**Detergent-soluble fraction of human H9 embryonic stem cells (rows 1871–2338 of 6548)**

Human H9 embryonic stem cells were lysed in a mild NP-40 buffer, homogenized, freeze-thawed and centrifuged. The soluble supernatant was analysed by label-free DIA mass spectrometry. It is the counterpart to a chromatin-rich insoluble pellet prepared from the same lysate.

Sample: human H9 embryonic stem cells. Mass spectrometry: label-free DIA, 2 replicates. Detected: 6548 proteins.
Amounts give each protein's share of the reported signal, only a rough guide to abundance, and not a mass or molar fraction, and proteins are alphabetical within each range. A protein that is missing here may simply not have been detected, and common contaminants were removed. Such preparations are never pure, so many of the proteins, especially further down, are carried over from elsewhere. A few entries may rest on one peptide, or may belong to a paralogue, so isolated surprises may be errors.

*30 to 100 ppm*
gene,protein
ABAT,"4-aminobutyrate aminotransferase, mitochondrial"
ABCD3,ATP-binding cassette sub-family D member 3
ACAA1,"3-ketoacyl-CoA thiolase, peroxisomal"
ACBD3,Golgi resident protein GCP60
ACIN1,Apoptotic chromatin condensation inducer in the nucleus
ACOT9,"Acyl-coenzyme A thioesterase 9, mitochondrial"
ACOX1,Peroxisomal acyl-coenzyme A oxidase 1
ACTR3B,Actin-related protein 3B
ACY1,Aminoacylase-1
ADAM10,Disintegrin and metalloproteinase domain-containing protein 10
ADD1,Alpha-adducin
AFDN,Afadin
AGFG1,Arf-GAP domain and FG repeat-containing protein 1
AGK,"Acylglycerol kinase, mitochondrial"
AIDA,"Axin interactor, dorsalization-associated protein"
ALDH6A1,"Methylmalonate-semialdehyde/malonate-semialdehyde dehydrogenase [acylating], mitochondrial"
ALG1,Chitobiosyldiphosphodolichol beta-mannosyltransferase
ANK3,Ankyrin-3
ANKFY1,Rabankyrin-5
AP1G1,AP-1 complex subunit gamma-1
AP1M2,AP-1 complex subunit mu-2
AP3B1,AP-3 complex subunit beta-1
ARAP1,"Arf-GAP with Rho-GAP domain, ANK repeat and PH domain-containing protein 1"
ARFGAP1,ADP-ribosylation factor GTPase-activating protein 1
ARFGAP2,ADP-ribosylation factor GTPase-activating protein 2
ARFGEF1,Brefeldin A-inhibited guanine nucleotide-exchange protein 1
ARFIP1,Arfaptin-1
ARGLU1,Arginine and glutamate-rich protein 1
ARHGAP17,Rho GTPase-activating protein 17
ARHGEF2,Rho guanine nucleotide exchange factor 2
ARMCX1,Armadillo repeat-containing X-linked protein 1
ARMCX2,Armadillo repeat-containing X-linked protein 2
ARPP19,cAMP-regulated phosphoprotein 19
ASCC3,Activating signal cointegrator 1 complex subunit 3
ASS1,Argininosuccinate synthase
ATG3,Ubiquitin-like-conjugating enzyme ATG3
ATP6V1F,V-type proton ATPase subunit F
ATP6V1H,V-type proton ATPase subunit H
ATPAF1,ATP synthase mitochondrial F1 complex assembly factor 1
BCAS2,Pre-mRNA-splicing factor SPF27
BDH2,Dehydrogenase/reductase SDR family member 6
BLMH,Bleomycin hydrolase
BLVRA,Biliverdin reductase A
BMS1,Ribosome biogenesis protein BMS1 homolog
BOD1,Biorientation of chromosomes in cell division protein 1
BSCL2,Seipin
C1orf122,Uncharacterized protein C1orf122
CAPG,Macrophage-capping protein
CARS1,"Cysteine--tRNA ligase, cytoplasmic"
CBX1,Chromobox protein homolog 1
CCDC134,Coiled-coil domain-containing protein 134
CCDC6,Coiled-coil domain-containing protein 6
CCDC86,Coiled-coil domain-containing protein 86
CCNB1,G2/mitotic-specific cyclin-B1
CCS,Copper chaperone for superoxide dismutase
CD276,CD276 antigen
CD59,CD59 glycoprotein
CDK11B,Cyclin-dependent kinase 11B
CDK18,Cyclin-dependent kinase 18
CDK9,Cyclin-dependent kinase 9
CDKN2AIPNL,CDKN2AIP N-terminal-like protein
CENPV,Centromere protein V
CETN2,Centrin-2
CFAP298,Cilia- and flagella-associated protein 298
CFDP1,Craniofacial development protein 1
CHAMP1,Chromosome alignment-maintaining phosphoprotein 1
CHEK1,Serine/threonine-protein kinase Chk1
CHERP,Calcium homeostasis endoplasmic reticulum protein
CHMP2A,Charged multivesicular body protein 2a
CHMP2B,Charged multivesicular body protein 2b
CKS1B,Cyclin-dependent kinases regulatory subunit 1
CNOT3,CCR4-NOT transcription complex subunit 3
CNP,"2',3'-cyclic-nucleotide 3'-phosphodiesterase"
COA7,Cytochrome c oxidase assembly factor 7
COPE,Coatomer subunit epsilon
CPAP,Centrosomal P4.1-associated protein
CPD,Carboxypeptidase D
CPT2,"Carnitine O-palmitoyltransferase 2, mitochondrial"
CRNKL1,Crooked neck-like protein 1
CRYZ,Quinone oxidoreductase
CSNK2A2,Casein kinase II subunit alpha'
CSTF1,Cleavage stimulation factor subunit 1
CTSV,Cathepsin L2
DAXX,Death domain-associated protein 6
DBT,"Lipoamide acyltransferase component of branched-chain alpha-keto acid dehydrogenase complex, mitochondrial"
DCAF1,DDB1- and CUL4-associated factor 1
DCTN3,Dynactin subunit 3
DCUN1D5,DCN1-like protein 5
DDB1,DNA damage-binding protein 1
DDI2,Protein DDI1 homolog 2
DDRGK1,DDRGK domain-containing protein 1
DDX24,ATP-dependent RNA helicase DDX24
DDX41,Probable ATP-dependent RNA helicase DDX41
DDX51,ATP-dependent RNA helicase DDX51
DDX54,ATP-dependent RNA helicase DDX54
DENR,Density-regulated protein
DERL1,Derlin-1
DHRS7,Dehydrogenase/reductase SDR family member 7
DHX57,Putative ATP-dependent RNA helicase DHX57
DIAPH1,Protein diaphanous homolog 1
DIDO1,Death-inducer obliterator 1
DIS3,Exosome complex exonuclease RRP44
DLGAP5,Disks large-associated protein 5
DNAJA3,"DnaJ homolog subfamily A member 3, mitochondrial"
DNAJC3,DnaJ homolog subfamily C member 3
DPF2,Zinc finger protein ubi-d4
DYNC1LI2,Cytoplasmic dynein 1 light intermediate chain 2
EFL1,Elongation factor-like GTPase 1
EGFR,Epidermal growth factor receptor
EHD4,EH domain-containing protein 4
EI24,Etoposide-induced protein 2.4 homolog
EIF4G3,Eukaryotic translation initiation factor 4 gamma 3
EMC10,ER membrane protein complex subunit 10
EMD,Emerin
EPHA1,Ephrin type-A receptor 1
EPS15L1,Epidermal growth factor receptor substrate 15-like 1
ERAL1,"GTPase Era, mitochondrial"
ERGIC1,Endoplasmic reticulum-Golgi intermediate compartment protein 1
ERLIN1,Erlin-1
ESRP1,Epithelial splicing regulatory protein 1
ETHE1,"Persulfide dioxygenase ETHE1, mitochondrial"
EXOSC10,Exosome complex component 10
EXOSC7,Exosome complex component RRP42
EXOSC8,Exosome complex component RRP43
FAH,Fumarylacetoacetase
FANCD2,Fanconi anemia group D2 protein
FASTKD2,"FAST kinase domain-containing protein 2, mitochondrial"
FBLIM1,Filamin-binding LIM protein 1
FSTL1,Follistatin-related protein 1
FXN,"Frataxin, mitochondrial"
FZD7,Frizzled-7
GALNT7,N-acetylgalactosaminyltransferase 7
GDAP1,Ganglioside-induced differentiation-associated protein 1
GEMIN5,Gem-associated protein 5
GFPT2,Glutamine--fructose-6-phosphate aminotransferase [isomerizing] 2
GGH,Gamma-glutamyl hydrolase
GHITM,Growth hormone-inducible transmembrane protein
GINS4,DNA replication complex GINS protein SLD5
GIPC1,PDZ domain-containing protein GIPC1
GLYR1,Cytokine-like nuclear factor N-PAC
GMEB2,Glucocorticoid modulatory element-binding protein 2
GNAO1,Guanine nucleotide-binding protein G(o) subunit alpha
GNAQ,Guanine nucleotide-binding protein G(q) subunit alpha
GNL1,Guanine nucleotide-binding protein-like 1
GNL2,Nucleolar GTP-binding protein 2
GNS,N-acetylglucosamine-6-sulfatase
GOLGA2,Golgin subfamily A member 2
GOLPH3,Golgi phosphoprotein 3
GPAA1,GPI-anchor transamidase component GPAA1
GPX4,Phospholipid hydroperoxide glutathione peroxidase GPX4
GSS,Glutathione synthetase
GTF2A1,Transcription initiation factor IIA subunit 1
GTF2F2,General transcription factor IIF subunit 2
GTF3C2,General transcription factor 3C polypeptide 2
GTF3C4,General transcription factor 3C polypeptide 4
GTF3C5,General transcription factor 3C polypeptide 5
GULP1,PTB domain-containing engulfment adapter protein 1
H1-0,Histone H1.0
HACL1,2-hydroxyacyl-CoA lyase 1
HDAC1,Histone deacetylase 1
HDHD5,Haloacid dehalogenase-like hydrolase domain-containing 5
HEBP1,Heme-binding protein 1
HEXA,Beta-hexosaminidase subunit alpha
HIBADH,"3-hydroxyisobutyrate dehydrogenase, mitochondrial"
HMGN5,High mobility group nucleosome-binding domain-containing protein 5
HP1BP3,Heterochromatin protein 1-binding protein 3
HSD17B7,3-keto-steroid reductase/17-beta-hydroxysteroid dehydrogenase 7
IARS2,"Isoleucine--tRNA ligase, mitochondrial"
IDH3B,"Isocitrate dehydrogenase [NAD] subunit beta, mitochondrial"
IK,Protein Red
ILK,Scaffold protein ILK
IRF2BP1,Interferon regulatory factor 2-binding protein 1
IRF2BPL,Probable E3 ubiquitin-protein ligase IRF2BPL
IRGQ,Immunity-related GTPase family Q protein
IST1,IST1 homolog
ITGB5,Integrin beta-5
ITM2C,Integral membrane protein 2C
ITPK1,Inositol-tetrakisphosphate 1-kinase
IVNS1ABP,Influenza virus NS1A-binding protein
IWS1,Protein IWS1 homolog
KGD4,Alpha-ketoglutarate dehydrogenase component 4
KIF2A,Kinesin-like protein KIF2A
KIF5C,Kinesin heavy chain isoform 5C
KIFC1,Kinesin-like protein KIFC1
KLC1,Kinesin light chain 1
KPNA3,Importin subunit alpha-4
KPNA4,Importin subunit alpha-3
KTN1,Kinectin
LAMC1,Laminin subunit gamma-1
LEMD2,LEM domain-containing protein 2
LEO1,RNA polymerase-associated protein LEO1
LLGL1,Lethal(2) giant larvae protein homolog 1
LRBA,Lipopolysaccharide-responsive and beige-like anchor protein
LSG1,Large subunit GTPase 1 homolog
LSM1,U6 snRNA-associated Sm-like protein LSm1
LSM12,Protein LSM12
LSM14B,Protein LSM14 homolog B
LSM8,U6 snRNA-associated Sm-like protein LSm8
MACF1,"Microtubule-actin cross-linking factor 1, isoforms 1/2/3/4/5"
MAL2,Protein MAL2
MAP1S,Microtubule-associated protein 1S
MAP4K4,Mitogen-activated protein kinase kinase kinase kinase 4
MAP7,Ensconsin
MAVS,Mitochondrial antiviral-signaling protein
MAZ,Myc-associated zinc finger protein
MBOAT7,Membrane-bound acylglycerophosphatidylinositol O-acyltransferase MBOAT7
MCFD2,Multiple coagulation factor deficiency protein 2
MCL1,Induced myeloid leukemia cell differentiation protein Mcl-1
MCRIP1,Mapk-regulated corepressor-interacting protein 1
MCTS1,Malignant T-cell-amplified sequence 1
MEA1,Male-enhanced antigen 1
METAP1,Methionine aminopeptidase 1
METAP2,Methionine aminopeptidase 2
METTL26,Methyltransferase-like 26
MFN1,Mitofusin-1
MFSD10,Major facilitator superfamily domain-containing protein 10
MGST3,"Glutathione S-transferase 3, mitochondrial"
MID1IP1,Mid1-interacting protein 1
MINPP1,Multiple inositol polyphosphate phosphatase 1
MMP14,Matrix metalloproteinase-14
MMS19,MMS19 nucleotide excision repair protein homolog
MORF4L2,Mortality factor 4-like protein 2
MRM3,"rRNA methyltransferase 3, mitochondrial"
MRPL1,Large ribosomal subunit protein uL1m
MRPL16,Large ribosomal subunit protein uL16m
MRPL2,Large ribosomal subunit protein uL2m
MRPL22,Large ribosomal subunit protein uL22m
MRPL24,Large ribosomal subunit protein uL24m
MRPL27,Large ribosomal subunit protein bL27m
MRPL3,Large ribosomal subunit protein uL3m
MRPL34,Large ribosomal subunit protein bL34m
MRPL38,Large ribosomal subunit protein mL38
MRPL45,Large ribosomal subunit protein mL45
MRPL9,Large ribosomal subunit protein bL9m
MRPS11,Small ribosomal subunit protein uS11m
MRPS17,Small ribosomal subunit protein uS17m
MRPS21,Small ribosomal subunit protein bS21m
MRPS24,Small ribosomal subunit protein uS3m
MRPS25,Small ribosomal subunit protein mS25
MRPS33,Small ribosomal subunit protein mS33
MRPS5,Small ribosomal subunit protein uS5m
MTA1,Metastasis-associated protein MTA1
MTA3,Metastasis-associated protein MTA3
MTARC1,Mitochondrial amidoxime-reducing component 1
MTFP1,Mitochondrial fission process protein 1
MTX2,Metaxin-2
MYDGF,Myeloid-derived growth factor
NAA30,N-alpha-acetyltransferase 30
NACC1,Nucleus accumbens-associated protein 1
NAE1,NEDD8-activating enzyme E1 regulatory subunit
NAGLU,Alpha-N-acetylglucosaminidase
NCAPH,Condensin complex subunit 2
NCBP1,Nuclear cap-binding protein subunit 1
NCBP2,Nuclear cap-binding protein subunit 2
NCKAP1,Nck-associated protein 1
NDRG3,Protein NDRG3
NDUFA10,"NADH dehydrogenase [ubiquinone] 1 alpha subcomplex subunit 10, mitochondrial"
NDUFA9,"NADH dehydrogenase [ubiquinone] 1 alpha subcomplex subunit 9, mitochondrial"
NDUFAF2,NADH dehydrogenase [ubiquinone] 1 alpha subcomplex assembly factor 2
NDUFAF3,NADH dehydrogenase [ubiquinone] 1 alpha subcomplex assembly factor 3
NDUFAF4,NADH dehydrogenase [ubiquinone] 1 alpha subcomplex assembly factor 4
NDUFB2,"NADH dehydrogenase [ubiquinone] 1 beta subcomplex subunit 2, mitochondrial"
NDUFB5,"NADH dehydrogenase [ubiquinone] 1 beta subcomplex subunit 5, mitochondrial"
NDUFS6,"NADH dehydrogenase [ubiquinone] iron-sulfur protein 6, mitochondrial"
NFU1,"NFU1 iron-sulfur cluster scaffold homolog, mitochondrial"
NOB1,RNA-binding protein NOB1
NOC4L,Nucleolar complex protein 4 homolog
NOL10,Nucleolar protein 10
NPLOC4,Nuclear protein localization protein 4 homolog
NRAS,GTPase NRas
NRDC,Nardilysin
NT5DC1,5'-nucleotidase domain-containing protein 1
NUCB2,Nucleobindin-2
NUDCD1,NudC domain-containing protein 1
NUFIP2,FMR1-interacting protein NUFIP2
NUP160,Nuclear pore complex protein Nup160
NUP205,Nuclear pore complex protein Nup205
NUP37,Nucleoporin Nup37
NUSAP1,Nucleolar and spindle-associated protein 1
OCLN,Occludin
OSBPL8,Oxysterol-binding protein-related protein 8
OTUD6B,Deubiquitinase OTUD6B
OXSR1,Serine/threonine-protein kinase OSR1
P4HA1,Prolyl 4-hydroxylase subunit alpha-1
PACSIN2,Protein kinase C and casein kinase substrate in neurons protein 2
PACSIN3,Protein kinase C and casein kinase substrate in neurons protein 3
PAF1,RNA polymerase II-associated factor 1 homolog
PAFAH1B1,Platelet-activating factor acetylhydrolase IB subunit beta
PAM16,Mitochondrial import inner membrane translocase subunit TIM16
PARD6B,Partitioning defective 6 homolog beta
PBRM1,Protein polybromo-1
PCCA,"Propionyl-CoA carboxylase alpha chain, mitochondrial"
PCM1,Pericentriolar material 1 protein
PCYT1A,Choline-phosphate cytidylyltransferase A
PDHX,"Pyruvate dehydrogenase protein X component, mitochondrial"
PDLIM5,PDZ and LIM domain protein 5
PDS5A,Sister chromatid cohesion protein PDS5 homolog A
PEA15,Astrocytic phosphoprotein PEA-15
PES1,Pescadillo homolog
PFKL,"ATP-dependent 6-phosphofructokinase, liver type"
PGP,Glycerol-3-phosphate phosphatase
PIAS4,E3 SUMO-protein ligase PIAS4
PLAA,Phospholipase A-2-activating protein
PLCB3,"1-phosphatidylinositol 4,5-bisphosphate phosphodiesterase beta-3"
PLOD3,Multifunctional procollagen lysine hydroxylase and glycosyltransferase LH3
PLTP,Phospholipid transfer protein
POFUT1,GDP-fucose protein O-fucosyltransferase 1
POLR1A,DNA-directed RNA polymerase I subunit RPA1
POLR2L,"DNA-directed RNA polymerases I, II, and III subunit RPABC5"
POLR3A,DNA-directed RNA polymerase III subunit RPC1
PPIL3,Peptidyl-prolyl cis-trans isomerase-like 3
PPIL4,Peptidyl-prolyl cis-trans isomerase-like 4
PPP1R12A,Protein phosphatase 1 regulatory subunit 12A
PPP4C,Serine/threonine-protein phosphatase 4 catalytic subunit
PPP4R2,Serine/threonine-protein phosphatase 4 regulatory subunit 2
PRKCI,Protein kinase C iota type
PROM1,Prominin-1
PRORP,Mitochondrial ribonuclease P catalytic subunit
PRPF31,U4/U6 small nuclear ribonucleoprotein Prp31
PRPSAP2,Phosphoribosyl pyrophosphate synthase-associated protein 2
PSMD10,26S proteasome non-ATPase regulatory subunit 10
PSMD9,26S proteasome non-ATPase regulatory subunit 9
PSME2,Proteasome activator complex subunit 2
PSME3IP1,PSME3-interacting protein
PSMF1,Proteasome inhibitor PI31 subunit
PSMG2,Proteasome assembly chaperone 2
PSPH,Phosphoserine phosphatase
PTDSS1,Phosphatidylserine synthase 1
PTGES2,Prostaglandin E synthase 2
PTK2,Focal adhesion kinase 1
PTPN1,Tyrosine-protein phosphatase non-receptor type 1
PUM1,Pumilio homolog 1
PUM3,Pumilio homolog 3
PUS7,Pseudouridylate synthase 7 homolog
PWP1,Periodic tryptophan protein 1 homolog
PXN,Paxillin
QDPR,Dihydropteridine reductase
QTRT2,Queuine tRNA-ribosyltransferase accessory subunit 2
RAB3GAP2,Rab3 GTPase-activating protein non-catalytic subunit
RAB8B,Ras-related protein Rab-8B
RABAC1,Prenylated Rab acceptor protein 1
RABL6,Rab-like protein 6
RAD21,Double-strand-break repair protein rad21 homolog
RANBP3,Ran-binding protein 3
RAP2B,Ras-related protein Rap-2b
RAVER1,Ribonucleoprotein PTB-binding 1
RAVER2,Ribonucleoprotein PTB-binding 2
RBM17,Splicing factor 45
RBM27,RNA-binding protein 27
RBX1,E3 ubiquitin-protein ligase RBX1
RFC1,Replication factor C subunit 1
RFC3,Replication factor C subunit 3
RHEB,GTP-binding protein Rheb
RIOX1,Ribosomal oxygenase 1
RIPOR2,Rho family-interacting cell polarization regulator 2
RNASEH2C,Ribonuclease H2 subunit C
RPA2,Replication protein A 32 kDa subunit
RPRD1A,Regulation of nuclear pre-mRNA domain-containing protein 1A
RPRD1B,Regulation of nuclear pre-mRNA domain-containing protein 1B
RPS27L,Ribosomal protein eS27-like
RSRC2,Arginine/serine-rich coiled-coil protein 2
RSU1,Ras suppressor protein 1
S100A10,Protein S100-A10
SCAMP1,Secretory carrier-associated membrane protein 1
SCAMP4,Secretory carrier-associated membrane protein 4
SCARB2,Lysosome membrane protein 2
SCRIB,Protein scribble homolog
SDAD1,Protein SDA1 homolog
SEC24A,Protein transport protein Sec24A
SEMA4C,Semaphorin-4C
SEMA6A,Semaphorin-6A
SEPTIN10,Septin-10
SERINC5,Serine incorporator 5
SH3PXD2B,SH3 and PX domain-containing protein 2B
SIPA1,Signal-induced proliferation-associated protein 1
SKA3,Spindle and kinetochore-associated protein 3
SLC25A12,"Electrogenic aspartate/glutamate antiporter SLC25A12, mitochondrial"
SLC31A1,High affinity copper uptake protein 1
SLC35A2,UDP-galactose translocator
SLC35B2,Adenosine 3'-phospho 5'-phosphosulfate transporter 1
SLC39A10,Zinc transporter ZIP10
SLC44A2,Choline transporter-like protein 2
SLC7A2,Cationic amino acid transporter 2
SLC7A8,Large neutral amino acids transporter small subunit 2
SMAD2,Mothers against decapentaplegic homolog 2
SMIM20,Small integral membrane protein 20
SMNDC1,Survival of motor neuron-related-splicing factor 30
SMPDL3B,Acid sphingomyelinase-like phosphodiesterase 3b
SNW1,SNW domain-containing protein 1
SNX3,Sorting nexin-3
SON,Protein SON
SPAG7,Sperm-associated antigen 7
SPART,Spartin
SPDL1,Protein Spindly
SPPL2A,Signal peptide peptidase-like 2A
SQLE,Squalene monooxygenase
SREK1,Splicing regulatory glutamine/lysine-rich protein 1
STAT3,Signal transducer and activator of transcription 3
STAT5B,Signal transducer and activator of transcription 5B
STOM,Stomatin
STRN3,Striatin-3
STRN4,Striatin-4
SUPT5H,Transcription elongation factor SPT5
SUPV3L1,"ATP-dependent RNA helicase SUPV3L1, mitochondrial"
SWAP70,Switch-associated protein 70
SYMPK,Symplekin
SYNJ2BP,Synaptojanin-2-binding protein
TBCE,Tubulin-specific chaperone E
TCEAL4,Transcription elongation factor A protein-like 4
TFG,Protein TFG
THADA,tRNA (32-2'-O)-methyltransferase regulator THADA
THOC1,THO complex subunit 1
THOC5,THO complex subunit 5
THOP1,Thimet oligopeptidase
THUMPD1,THUMP domain-containing protein 1
TIMM10,Mitochondrial import inner membrane translocase subunit Tim10
TIMM17B,Mitochondrial import inner membrane translocase subunit Tim17-B
TIMM23,Mitochondrial import inner membrane translocase subunit Tim23
TIMM9,Mitochondrial import inner membrane translocase subunit Tim9
TM9SF4,Transmembrane 9 superfamily member 4
TMA16,Translation machinery-associated protein 16
TMEM11,"Transmembrane protein 11, mitochondrial"
TMEM165,Putative divalent cation/proton antiporter TMEM165
TMEM258,Dolichyl-diphosphooligosaccharide--protein glycosyltransferase subunit TMEM258
TMOD3,Tropomodulin-3
TOR1AIP1,Torsin-1A-interacting protein 1
TP53I11,Tumor protein p53-inducible protein 11
TPD52,Tumor protein D52
TPP1,Tripeptidyl-peptidase 1
TRABD,TraB domain-containing protein
TRIM24,Transcription intermediary factor 1-alpha
TRIP10,Cdc42-interacting protein 4
TRMT1,tRNA (guanine(26)-N(2))-dimethyltransferase
TRMT5,tRNA (guanine(37)-N(1))-methyltransferase
TSG101,Tumor susceptibility gene 101 protein
TSPY8/TSPY9/TSPY2/…,Testis-specific Y-encoded protein 8
TUBA1C,Tubulin alpha-1C chain
TWF2,Twinfilin-2
TXLNA,Alpha-taxilin
TXLNG,Gamma-taxilin
TYMS,Thymidylate synthase
UBA3,NEDD8-activating enzyme E1 catalytic subunit
UBA6,Ubiquitin-like modifier-activating enzyme 6
UBAP2,Ubiquitin-associated protein 2
UBE2A,Ubiquitin-conjugating enzyme E2 A
UBE2G2,Ubiquitin-conjugating enzyme E2 G2
UBR4,E3 ubiquitin-protein ligase UBR4
UBR5,E3 ubiquitin-protein ligase UBR5
UFL1,E3 UFM1-protein ligase 1
UTRN,Utrophin
VAMP3,Vesicle-associated membrane protein 3
VAMP8,Vesicle-associated membrane protein 8
VCAN,Versican core protein
VTA1,Vacuolar protein sorting-associated protein VTA1 homolog
WDR12,Ribosome biogenesis protein WDR12
WDR33,pre-mRNA 3' end processing protein WDR33
WTAP,Pre-mRNA-splicing regulator WTAP
XPO7,Exportin-7
XPOT,Exportin-T
XRCC1,DNA repair protein XRCC1
YIPF3,Protein YIPF3
YKT6,Synaptobrevin homolog YKT6
YTHDF3,YTH domain-containing family protein 3
ZC3H11A,Zinc finger CCCH domain-containing protein 11A
ZMYM2,Zinc finger MYM-type protein 2
ZNF281,Zinc finger protein 281
ZNF638,Zinc finger protein 638
ZNF706,Zinc finger protein 706